**MAP6D1 MAP6 domain containing 1, Macaca fascicularis**

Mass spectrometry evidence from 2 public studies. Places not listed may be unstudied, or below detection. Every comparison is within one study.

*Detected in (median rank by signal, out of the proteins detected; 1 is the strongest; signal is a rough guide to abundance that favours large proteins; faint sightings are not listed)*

cerebral cortex	no. 1200 of 5300 (1 study)
spinal cord	no. 1500 of 5200 (1 study)

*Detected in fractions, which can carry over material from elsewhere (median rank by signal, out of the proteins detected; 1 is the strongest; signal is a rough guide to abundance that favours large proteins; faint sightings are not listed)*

cerebral cortex, synaptosomes	no. 1100 of 7900 (1 study)